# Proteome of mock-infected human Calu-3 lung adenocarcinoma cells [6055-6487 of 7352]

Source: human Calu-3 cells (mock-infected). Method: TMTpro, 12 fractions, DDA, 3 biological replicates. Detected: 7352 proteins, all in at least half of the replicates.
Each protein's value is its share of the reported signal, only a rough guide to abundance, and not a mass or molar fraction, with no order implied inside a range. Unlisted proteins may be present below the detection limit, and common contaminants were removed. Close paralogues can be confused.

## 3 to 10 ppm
• AMOTL1
• ARPIN
• CAPN7
• CCDC120
• CEP170B
• CLN5
• COMMD7
• DCUN1D3
• DGKE
• EEF2K
• FAS
• FZD6
• GDPD3
• HAUS1
• HDHD2
• JUN
• KBTBD4
• L3MBTL3
• LENG1
• LRRN4
• MAGI3
• MCRIP2
• MRPL23
• NDRG1
• NOTCH3
• PARP2
• PDE8A
• PEX19
• PIK3CB
• PLAAT3
• PRKAR1B
• RAB19
• RAD54B
• RGL2
• SFMBT1
• SLC29A2
• SNUPN
• SNX33
• SYNE3
• TBC1D2B
• THEM4
• TRAF7
• UBP1
• UCK1
• ULBP3
• WASHC2A
• ZCCHC7

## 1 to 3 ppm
• A2ML1
• ABCC10
• ABCD4
• ABHD17B
• ABL1
• ABRACL
• ACAD10
• ADISSP
• AGGF1
• AGT
• AJUBA
• AKAP5
• ALDH1L2
• AMBRA1
• AMDHD2
• AMOT
• ANKRD49
• AP3M2
• AP4M1
• AP5B1
• ARHGAP10
• ARHGEF17
• ARHGEF40
• ARHGEF6
• ARL13B
• ARNT
• ARPP19
• ARV1
• ASAP1
• ASB9
• ASF1A
• ATF1
• ATF6
• ATG7
• ATN1
• ATP10D
• ATP6V0A4
• ATP6V1B1
• ATRIP
• BAZ2B
• BCL2L12
• BCL7B
• BCLAF3
• BORCS5
• BRCA1
• BST2
• BTN2A1
• BUB1
• C11orf52
• C11orf54
• C15orf39
• C19orf53
• C1orf122
• C3orf38
• C5orf24
• CA13
• CALCOCO1
• CAMKK2
• CARD11
• CASZ1
• CCDC186
• CCDC61
• CCDC82
• CCHCR1
• CCM2
• CCNL1
• CD109
• CD69
• CDCA5
• CDH6
• CDKN2B
• CENPH
• CENPM
• CENPS
• CEP76
• CFAP298
• CHM
• CLDN6
• CLK3
• CNOT6L
• COMMD6
• COMMD8
• CORO1A
• CRBN
• CROT
• CSNK1E
• CTSL
• CTU1
• CUEDC2
• CUTA
• CUTC
• CXXC5
• CYFIP2
• CYTH2
• DAB2IP
• DCP1B
• DDB2
• DENND4A
• DHRS1
• DHRS2
• DNM3
• DOT1L
• DPY19L3
• DPY19L4
• DPY30
• DYNC2H1
• DYSF
• E2F3
• E2F4
• ECHDC3
• ELP6
• EML3
• EOGT
• EPHX2
• ERBB3
• ERCC6
• ESPL1
• EYA3
• FAAH
• FAM118A
• FAM120B
• FAM120C
• FAM241B
• FAM3A
• FAM83G
• FBLN1
• FBP1
• FBXL17
• FBXO6
• FEM1B
• FKBPL
• FLYWCH2
• FNBP1
• GABPB1
• GALNT10
• GALT
• GATAD1
• GEMIN2
• GGA2
• GGA3
• GGNBP2
• GIPC2
• GPR180
• GSDMB
• GSTCD
• GSTM4
• HABP4
• HDAC6
• HECTD4
• HERC2
• HLCS
• HMGXB4
• HSF2
• HSPB8
• HUS1
• IGFBP3
• ING3
• INPP5F
• ITGB1BP1
• ITPKC
• IVNS1ABP
• JADE1
• KATNB1
• KCTD10
• KCTD14
• KDM2B
• KDM5B
• KEAP1
• KIF16B
• KIF18B
• KIF1C
• KIFC3
• KLHDC2
• LCMT1
• LDLRAP1
• LEPROT
• LIG4
• LIMCH1
• LRCH1
• LRCH3
• LRP8
• LTBP1
• MAB21L4
• MAFG
• MAP3K2
• MAP3K4
• MAP4K3
• MAP7D3
• MARCHF7
• MCFD2
• MELK
• METTL26
• METTL8
• MFHAS1
• MFSD8
• MINK1
• MITD1
• MOCOS
• MROH1
• MTMR14
• MTMR3
• MTMR6
• MTNAP1
• MTUS1
• MUC1
• MYLK
• MYO5A
• MYPOP
• NAXD
• NCBP2AS2
• NEK6
• NGLY1
• NHEJ1
• NLK
• NLRP7
• NMT2
• NPAT
• NR2C2AP
• NRG1
• NSMAF
• NSMCE4A
• NT5C3B
• OGDHL
• OTUD5
• OVCA2
• P4HTM
• PAXX
• PBLD
• PCBD2
• PCDHGC3
• PCGF2
• PCSK6
• PDE4D
• PDLIM2
• PDSS1
• PEX10
• PFKFB4
• PGGT1B
• PHF12
• PHLDB3
• PIAS1
• PIAS4
• PIGQ
• PIGX
• PIKFYVE
• PKMYT1
• PLEKHM2
• PLPP3
• PLPP6
• PLXNC1
• POC5
• POLR3D
• POLR3F
• POM121
• PPCDC
• PRKAA2
• PRKCZ
• PRKD3
• PRPF18
• PRR15
• PRSS22
• PTP4A1
• PTPN3
• R3HDM1
• R3HDM4
• RAB20
• RAD1
• RALGAPA1
• RASA2
• RAVER2
• RBCK1
• RFFL
• RFWD3
• RFX5
• RMI1
• RNF123
• RNF168
• RP9
• RPP14
• RPS6KA5
• RPS6KB2
• RTL8C
• RTN2
• RUFY3
• RWDD4
• RYBP
• SBF2
• SCAI
• SCAPER
• SDC2
• SDHAF3
• SENP7
• SEPTIN14
• SERPINB9
• SGCE
• SGMS1
• SGO2
• SGSM3
• SGTB
• SH3D19
• SHKBP1
• SIGLEC6
• SIRT7
• SLC11A2
• SLC39A1
• SLC39A8
• SLC46A1
• SLC6A9
• SLC7A7
• SLF2
• SLFN13
• SMYD3
• SNRNP35
• SNX30
• SNX7
• SOS1
• SP4
• SPIRE1
• SREBF1
• SSBP3
• STARD3NL
• SYNJ1
• SYNM
• TAF1
• TAF2
• TANK
• TAPBPL
• TAPT1
• TBC1D24
• TCF12
• TCP11L1
• TEAD4
• TECPR1
• TERF1
• TFPI
• TGFB1I1
• TGS1
• TMC5
• TMEM115
• TMEM59
• TMEM9B
• TNFAIP8
• TNFRSF10B
• TNK1
• TOP3B
• TOR2A
• TRIM44
• TRIM47
• TRIM59
• TRPM7
• TRPT1
• TSEN34
• TUBB4A
• TUBGCP4
• TULP3
• TUSC2
• TUT1
• TUT4
• TUT7
• TYK2
• U2AF1L4
• UBE2E2
• UBE2G1
• UBE2J1
• UBR3
• UQCC3
• URGCP
• VPS13D
• WASHC2C
• WASHC3
• WDR76
• WIPI2
• YBX2
• YPEL5
• ZFAND2B
• ZFP36L1
• ZFP64
• ZG16B
• ZMIZ2
• ZNF330
• ZNF445
• ZNF462
• ZNF516
• ZNF593
• ZNHIT2
• ZRSR2